== SLC2A3 (Solute carrier family 2, facilitated glucose transporter member 3), Bos taurus ==

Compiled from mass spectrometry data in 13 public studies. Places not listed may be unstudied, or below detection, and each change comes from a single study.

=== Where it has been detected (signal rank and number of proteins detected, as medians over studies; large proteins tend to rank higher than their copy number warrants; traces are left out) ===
* sperm  #51 of 1700 (3 studies, 48 to 93)
* milk somatic cells  #86 of 1500 (1 study)
* blastocyst  #120 of 2200 (2 studies, 100 to 140)
* myoblasts  #760 of 4800 (1 study)
* 8-12 cell embryo  #500 of 1600 (1 study)
* cerebral cortex  #640 of 1200 (1 study)
* 4-6 cell embryo  #900 of 1600 (1 study)
* embryo  #1100 of 1700 (1 study)
* arcuate nucleus  #1900 of 4300 (1 study)

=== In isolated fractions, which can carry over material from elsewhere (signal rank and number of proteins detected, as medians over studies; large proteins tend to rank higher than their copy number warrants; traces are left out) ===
* seminal plasma, extracellular vesicles  #48 of 1800 (1 study)
* blood serum, filter-retained particles  #93 of 1100 (1 study)
* BL20 cells, extracellular vesicles (Bos taurus with Theileria annulata)  #140 of 810 (1 study)
* rod outer segments, membranes  #310 of 2900 (1 study)

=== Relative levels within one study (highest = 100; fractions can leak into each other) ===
* blastocyst 100, 8-12 cell embryo 26, 4-6 cell embryo 13

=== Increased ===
* blastocyst vs 8-12 cell stage — pools of 4 in vivo-developed embryos from Holstein donor cows — 2.8-fold (n=4)

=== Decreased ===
* conventional differentiation medium vs undifferentiated myoblasts in myoblast medium — primary bovine myoblast lines derived from skeletal muscle and expanded in culture — 2.6-fold (n=2)